Protein lin-7 homolog B (Lin7b), Rattus norvegicus

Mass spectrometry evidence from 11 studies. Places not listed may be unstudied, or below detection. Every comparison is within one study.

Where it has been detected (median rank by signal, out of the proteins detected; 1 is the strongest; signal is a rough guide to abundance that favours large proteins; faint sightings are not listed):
* cerebral cortex	no. 1200 of 3900 (1 study)
* frontal cortex	no. 1800 of 4800 (1 study)
* spinal cord	no. 2200 of 6200 (3 studies, 2100 to 4300)
* hippocampus	no. 2500 of 5200 (6 studies, 1700 to 5300)